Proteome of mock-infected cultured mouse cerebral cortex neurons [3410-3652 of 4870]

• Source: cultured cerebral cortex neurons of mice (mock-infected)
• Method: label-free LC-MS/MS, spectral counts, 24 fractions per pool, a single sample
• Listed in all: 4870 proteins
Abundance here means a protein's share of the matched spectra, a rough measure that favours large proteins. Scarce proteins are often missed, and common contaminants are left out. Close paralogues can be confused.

3410. Coq9 Ubiquinone biosynthesis protein COQ9, mitochondrial	52 ppm
3411. Mapk10 Mitogen-activated protein kinase 10	52 ppm
3412. Znfx1 NFX1-type zinc finger-containing protein 1	52 ppm
3413. Setd1b Histone-lysine N-methyltransferase SETD1B	52 ppm
3414. Wdr45b WD repeat domain phosphoinositide-interacting protein 3	52 ppm
3415. H2bu2/H2bc26 H2B.U histone 2	52 ppm
3416. Afg3l1 Mitochondrial inner membrane m-AAA protease component AFG3L1	52 ppm
3417. Dop1a Protein DOP1A	52 ppm
3418. Bsdc1 BSD domain-containing protein 1	52 ppm
3419. Bnip1 Vesicle transport protein SEC20	52 ppm
3420. Mrpl3 Large ribosomal subunit protein uL3m	52 ppm
3421. Naa16 N-alpha-acetyltransferase 16, NatA auxiliary subunit	52 ppm
3422. Egln1 Egl nine homolog 1	52 ppm
3423. Eloa Elongin-A	52 ppm
3424. Gfap Glial fibrillary acidic protein	52 ppm
3425. Srp14 Signal recognition particle 14 kDa protein	52 ppm
3426. Ppie Peptidyl-prolyl cis-trans isomerase E	52 ppm
3427. Erlec1 Endoplasmic reticulum lectin 1	52 ppm
3428. Fam193a Protein FAM193A	52 ppm
3429. Cdk17 Cyclin-dependent kinase 17	52 ppm
3430. Nfasc Neurofascin	52 ppm
3431. Stx17 Syntaxin-17	52 ppm
3432. Rpf2 Ribosome production factor 2 homolog	52 ppm
3433. Ubl7 Ubiquitin-like protein 7	52 ppm
3434. Ccdc50 Coiled-coil domain-containing protein 50	52 ppm
3435. Emc7 Endoplasmic reticulum membrane protein complex subunit 7	52 ppm
3436. Reep5 Receptor expression-enhancing protein 5	52 ppm
3437. Timm29 Mitochondrial import inner membrane translocase subunit Tim29	52 ppm
3438. Map3k7 Mitogen-activated protein kinase kinase kinase 7	52 ppm
3439. Bcs1l Mitochondrial chaperone BCS1	47 ppm
3440. Man2a2 Alpha-mannosidase 2x	47 ppm
3441. Rbm4 RNA-binding protein 4	47 ppm
3442. Zdhhc17 Palmitoyltransferase ZDHHC17	47 ppm
3443. Eno3 Beta-enolase	47 ppm
3444. Plxnb1 Plexin-B1	47 ppm
3445. Purg Purine-rich element-binding protein gamma	47 ppm
3446. Dcaf13 DDB1- and CUL4-associated factor 13	47 ppm
3447. Zscan21 Zinc finger and SCAN domain-containing protein 21	47 ppm
3448. Rbm45 RNA-binding protein 45	47 ppm
3449. Cuedc1 CUE domain-containing protein 1	47 ppm
3450. Zwint Outer kinetochore KNL1 complex subunit ZWINT	47 ppm
3451. Pex1 Peroxisomal ATPase PEX1	47 ppm
3452. Mcoln1 Mucolipin-1	47 ppm
3453. Acy1 Aminoacylase-1	47 ppm
3454. Fau Ubiquitin-like FUBI-ribosomal protein eS30 fusion protein	47 ppm
3455. Mkrn2 E3 ubiquitin-protein ligase makorin-2	47 ppm
3456. Mettl16 RNA N(6)-adenosine-methyltransferase METTL16	47 ppm
3457. Nop10 H/ACA ribonucleoprotein complex subunit 3	47 ppm
3458. Mpp3 MAGUK p55 subfamily member 3	47 ppm
3459. Tsr1 Pre-rRNA-processing protein TSR1 homolog	47 ppm
3460. Pten Phosphatidylinositol 3,4,5-trisphosphate 3-phosphatase and dual-specificity protein phosphatase PTEN	47 ppm
3461. Morf4l1 Mortality factor 4-like protein 1	47 ppm
3462. Tenm4 Teneurin-4	47 ppm
3463. Hmga2 High mobility group protein HMGI-C	47 ppm
3464. Gale UDP-glucose 4-epimerase	47 ppm
3465. Uhrf2 E3 ubiquitin-protein ligase UHRF2	47 ppm
3466. Parva Alpha-parvin	47 ppm
3467. Smad1 Mothers against decapentaplegic homolog 1	47 ppm
3468. Tbc1d17 TBC1 domain family member 17	47 ppm
3469. Ppp1r13b Apoptosis-stimulating of p53 protein 1	47 ppm
3470. Chd1 Chromodomain-helicase-DNA-binding protein 1	47 ppm
3471. Ptgfrn Prostaglandin F2 receptor negative regulator	47 ppm
3472. Ciao1 Probable cytosolic iron-sulfur protein assembly protein CIAO1	47 ppm
3473. Taf10 Transcription initiation factor TFIID subunit 10	47 ppm
3474. Polr2g DNA-directed RNA polymerase II subunit RPB7	47 ppm
3475. Mrpl47 Large ribosomal subunit protein uL29m	47 ppm
3476. Rint1 RAD50-interacting protein 1	47 ppm
3477. Epb41l5 Band 4.1-like protein 5	47 ppm
3478. Spats2l SPATS2-like protein	47 ppm
3479. Ubxn2b UBX domain-containing protein 2B	47 ppm
3480. Gabpa GA-binding protein alpha chain	47 ppm
3481. Vps41 Vacuolar protein sorting-associated protein 41 homolog	47 ppm
3482. Selenoh Selenoprotein H	47 ppm
3483. Acot10/Acot9 Acyl-coenzyme A thioesterase 10, mitochondrial	47 ppm
3484. Q3TQI7 Splicing factor C9orf78 homolog	47 ppm
3485. Rngtt mRNA-capping enzyme	47 ppm
3486. Gar1 H/ACA ribonucleoprotein complex subunit 1	47 ppm
3487. Qrsl1 Glutamyl-tRNA(Gln) amidotransferase subunit A, mitochondrial	47 ppm
3488. Fut8 Alpha-(1,6)-fucosyltransferase	47 ppm
3489. Dpy30 Protein dpy-30 homolog	47 ppm
3490. Usp30 Ubiquitin carboxyl-terminal hydrolase 30	47 ppm
3491. Rbfox1/Rbfox2 RNA binding protein fox-1 homolog 1	47 ppm
3492. Rfc5 Replication factor C subunit 5	47 ppm
3493. Prps2 Ribose-phosphate pyrophosphokinase 2	47 ppm
3494. Ccdc51 Mitochondrial potassium channel	47 ppm
3495. Mthfd2 Bifunctional methylenetetrahydrofolate dehydrogenase/cyclohydrolase, mitochondrial	47 ppm
3496. Acsf3 Malonate--CoA ligase ACSF3, mitochondrial	47 ppm
3497. Memo1 Protein MEMO1	47 ppm
3498. Dtymk Thymidylate kinase	47 ppm
3499. Mrpl24 Large ribosomal subunit protein uL24m	47 ppm
3500. Krr1 KRR1 small subunit processome component homolog	47 ppm
3501. Camk1/Camk1d Calcium/calmodulin-dependent protein kinase type 1	47 ppm
3502. Bloc1s1 Biogenesis of lysosome-related organelles complex 1 subunit 1	47 ppm
3503. Kmt2c Histone-lysine N-methyltransferase 2C	47 ppm
3504. Epg5 Ectopic P granules protein 5 homolog	47 ppm
3505. Tmx1 Thioredoxin-related transmembrane protein 1	47 ppm
3506. Ppp4r3b Serine/threonine-protein phosphatase 4 regulatory subunit 3B	47 ppm
3507. Gprasp2 G-protein coupled receptor-associated sorting protein 2	47 ppm
3508. Frg1 Protein FRG1	47 ppm
3509. Mtpap Poly(A) RNA polymerase, mitochondrial	47 ppm
3510. Fgd1 FYVE, RhoGEF and PH domain-containing protein 1	47 ppm
3511. Ubap1 Ubiquitin-associated protein 1	47 ppm
3512. Lias Lipoyl synthase, mitochondrial	47 ppm
3513. Mnat1 CDK-activating kinase assembly factor MAT1	47 ppm
3514. Dtx3 Probable E3 ubiquitin-protein ligase DTX3	47 ppm
3515. Iglon5 IgLON family member 5	47 ppm
3516. Nexmif Neurite extension and migration factor	47 ppm
3517. Cnpy4 Protein canopy homolog 4	47 ppm
3518. Oxa1l Mitochondrial inner membrane protein OXA1L	47 ppm
3519. Slc25a23 Mitochondrial adenyl nucleotide antiporter SLC25A23	47 ppm
3520. Gss Glutathione synthetase	47 ppm
3521. Osbpl5 Oxysterol-binding protein-related protein 5	47 ppm
3522. Ubl5 Ubiquitin-like protein 5	47 ppm
3523. L3mbtl3 Lethal(3)malignant brain tumor-like protein 3	47 ppm
3524. Mrpl44 Large ribosomal subunit protein mL44	47 ppm
3525. Gcfc2 Intron Large complex component GCFC2	47 ppm
3526. Tpd52 Tumor protein D52	47 ppm
3527. Drosha Ribonuclease 3	47 ppm
3528. Trafd1 TRAF-type zinc finger domain-containing protein 1	47 ppm
3529. Polr3b DNA-directed RNA polymerase III subunit RPC2	47 ppm
3530. Tatdn1 Deoxyribonuclease TATDN1	47 ppm
3531. Wbp4 WW domain-binding protein 4	47 ppm
3532. Rsrc2 Arginine/serine-rich coiled-coil protein 2	47 ppm
3533. Grm3 Metabotropic glutamate receptor 3	47 ppm
3534. Dmwd Dystrophia myotonica WD repeat-containing protein	47 ppm
3535. Neurl4 Neuralized-like protein 4	47 ppm
3536. Tada3 Transcriptional adapter 3	47 ppm
3537. Pi4k2a Phosphatidylinositol 4-kinase type 2-alpha	47 ppm
3538. Tbc1d10a TBC1 domain family member 10A	47 ppm
3539. Med22 Mediator of RNA polymerase II transcription subunit 22	47 ppm
3540. Slc12a7 Solute carrier family 12 member 7	47 ppm
3541. Ddx24 ATP-dependent RNA helicase DDX24	47 ppm
3542. Heatr6 HEAT repeat-containing protein 6	47 ppm
3543. Pla2g15 Lysosomal phospholipase A and acyltransferase	47 ppm
3544. Sema7a Semaphorin-7A	47 ppm
3545. Slu7 Pre-mRNA-splicing factor SLU7	47 ppm
3546. Gne Bifunctional UDP-N-acetylglucosamine 2-epimerase/N-acetylmannosamine kinase	47 ppm
3547. Pnkp Bifunctional polynucleotide phosphatase/kinase	47 ppm
3548. Racgap1 Rac GTPase-activating protein 1	47 ppm
3549. Abhd16a Phosphatidylserine lipase ABHD16A	47 ppm
3550. Pbx3 Pre-B-cell leukemia transcription factor 3	47 ppm
3551. Med16 Mediator of RNA polymerase II transcription subunit 16	47 ppm
3552. Epc1 Enhancer of polycomb homolog 1	47 ppm
3553. Msl1 Male-specific lethal 1 homolog	47 ppm
3554. Ethe1 Persulfide dioxygenase ETHE1, mitochondrial	47 ppm
3555. Plxnd1 Plexin-D1	47 ppm
3556. Cblb E3 ubiquitin-protein ligase CBL-B	47 ppm
3557. Kdm1b Lysine-specific histone demethylase 1B	47 ppm
3558. Stim2 Stromal interaction molecule 2	47 ppm
3559. Gfm2 Ribosome-releasing factor 2, mitochondrial	47 ppm
3560. Acad8 Isobutyryl-CoA dehydrogenase, mitochondrial	47 ppm
3561. Xpnpep3 Xaa-Pro aminopeptidase 3	47 ppm
3562. Nacc1 Nucleus accumbens-associated protein 1	47 ppm
3563. Txnrd2 Thioredoxin reductase 2, mitochondrial	47 ppm
3564. Anks1b Ankyrin repeat and sterile alpha motif domain-containing protein 1B	47 ppm
3565. Zyx Zyxin	47 ppm
3566. Asph Aspartyl/asparaginyl beta-hydroxylase	47 ppm
3567. Cadm3 Cell adhesion molecule 3	47 ppm
3568. Psmg1 Proteasome assembly chaperone 1	47 ppm
3569. Usp22 Ubiquitin carboxyl-terminal hydrolase 22	47 ppm
3570. Slc35f1 Solute carrier family 35 member F1	47 ppm
3571. Fbxo30 F-box only protein 30	47 ppm
3572. Ankle2 Ankyrin repeat and LEM domain-containing protein 2	47 ppm
3573. Zbtb20 Zinc finger and BTB domain-containing protein 20	47 ppm
3574. Dctn5 Dynactin subunit 5	47 ppm
3575. Rpap1 RNA polymerase II-associated protein 1	47 ppm
3576. Thada tRNA (32-2'-O)-methyltransferase regulator THADA	47 ppm
3577. Scoc Short coiled-coil protein	47 ppm
3578. Foxk2 Forkhead box protein K2	47 ppm
3579. Dnajb1 DnaJ homolog subfamily B member 1	43 ppm
3580. Hsd17b7 3-keto-steroid reductase/17-beta-hydroxysteroid dehydrogenase 7	43 ppm
3581. Kgd4 Alpha-ketoglutarate dehydrogenase component 4	43 ppm
3582. Dtna Dystrobrevin alpha	43 ppm
3583. Gng4 Guanine nucleotide-binding protein G(I)/G(S)/G(O) subunit gamma-4	43 ppm
3584. Rab39b Ras-related protein Rab-39B	43 ppm
3585. Tbc1d12 TBC1 domain family member 12	43 ppm
3586. Dhodh Dihydroorotate dehydrogenase (quinone), mitochondrial	43 ppm
3587. Ttc9b Tetratricopeptide repeat protein 9B	43 ppm
3588. Far1 Fatty acyl-CoA reductase 1	43 ppm
3589. Hook2 Protein Hook homolog 2	43 ppm
3590. Rnf126 E3 ubiquitin-protein ligase RNF126	43 ppm
3591. Jak1 Tyrosine-protein kinase JAK1	43 ppm
3592. Nkiras2 NF-kappa-B inhibitor-interacting Ras-like protein 2	43 ppm
3593. Ralb Ras-related protein Ral-B	43 ppm
3594. Tmem9b Transmembrane protein 9B	43 ppm
3595. Pbxip1 Pre-B-cell leukemia transcription factor-interacting protein 1	43 ppm
3596. Zhx2 Zinc fingers and homeoboxes protein 2	43 ppm
3597. Znf385a Zinc finger protein 385A	43 ppm
3598. Nme7 Nucleoside diphosphate kinase homolog 7	43 ppm
3599. Exosc9 Exosome complex component RRP45	43 ppm
3600. Calb1 Calbindin	43 ppm
3601. Slc12a9 Solute carrier family 12 member 9	43 ppm
3602. Mrpl38 Large ribosomal subunit protein mL38	43 ppm
3603. Rpia Ribose-5-phosphate isomerase	43 ppm
3604. Rims2 Regulating synaptic membrane exocytosis protein 2	43 ppm
3605. Phax Phosphorylated adapter RNA export protein	43 ppm
3606. Cdr2l Cerebellar degeneration-related protein 2-like	43 ppm
3607. Commd1 COMM domain-containing protein 1	43 ppm
3608. Dgcr8 Microprocessor complex subunit DGCR8	43 ppm
3609. Hecw2 E3 ubiquitin-protein ligase HECW2	43 ppm
3610. Kctd3/Shkbp1 BTB/POZ domain-containing protein KCTD3	43 ppm
3611. Gramd4 GRAM domain-containing protein 4	43 ppm
3612. Oxr1 Oxidation resistance protein 1	43 ppm
3613. Snrpb2 U2 small nuclear ribonucleoprotein B''	43 ppm
3614. Mrpl9 Large ribosomal subunit protein bL9m	43 ppm
3615. Dhps Deoxyhypusine synthase	43 ppm
3616. Acap2 Arf-GAP with coiled-coil, ANK repeat and PH domain-containing protein 2	43 ppm
3617. Bmpr2 Bone morphogenetic protein receptor type-2	43 ppm
3618. Meis2 Homeobox protein Meis2	43 ppm
3619. Mlst8 Target of rapamycin complex subunit LST8	43 ppm
3620. Utp15 U3 small nucleolar RNA-associated protein 15 homolog	43 ppm
3621. Ptpn5 Tyrosine-protein phosphatase non-receptor type 5	43 ppm
3622. Tma7 Translation machinery-associated protein 7	43 ppm
3623. Vamp4 Vesicle-associated membrane protein 4	43 ppm
3624. Fv1 Friend virus susceptibility protein 1	43 ppm
3625. Ica1 Islet cell autoantigen 1	43 ppm
3626. Grb10 Growth factor receptor-bound protein 10	43 ppm
3627. Prpf18 Pre-mRNA-splicing factor 18	43 ppm
3628. Eed Polycomb protein EED	43 ppm
3629. Echdc1 Ethylmalonyl-CoA decarboxylase	43 ppm
3630. Ireb2 Iron-responsive element-binding protein 2	43 ppm
3631. Abhd10 Palmitoyl-protein thioesterase ABHD10, mitochondrial	43 ppm
3632. Rtf2 Replication termination factor 2	43 ppm
3633. Khdrbs2 KH domain-containing, RNA-binding, signal transduction-associated protein 2	43 ppm
3634. Cacna2d3 Voltage-dependent calcium channel subunit alpha-2/delta-3	43 ppm
3635. Mrpl10 Large ribosomal subunit protein uL10m	43 ppm
3636. Lrrc41 Leucine-rich repeat-containing protein 41	43 ppm
3637. Vhl von Hippel-Lindau disease tumor suppressor	43 ppm
3638. Ercc4 DNA repair endonuclease XPF	43 ppm
3639. Gorab RAB6-interacting golgin	43 ppm
3640. Bcas3 BCAS3 microtubule associated cell migration factor	43 ppm
3641. Znf629 Zinc finger protein 629	43 ppm
3642. Znf771 Zinc finger protein 771	43 ppm
3643. Wdr91 WD repeat-containing protein 91	43 ppm
3644. Sh3rf3 E3 ubiquitin-protein ligase SH3RF3	43 ppm
3645. Tns3 Tensin-3	43 ppm
3646. Tbc1d5 TBC1 domain family member 5	43 ppm
3647. Timm9 Mitochondrial import inner membrane translocase subunit Tim9	43 ppm
3648. Arf2 ADP-ribosylation factor 2	43 ppm
3649. Rela Transcription factor p65	43 ppm
3650. Syt5 Synaptotagmin-5	43 ppm
3651. Syt7 Synaptotagmin-7	43 ppm
3652. Crabp1 Cellular retinoic acid-binding protein 1	43 ppm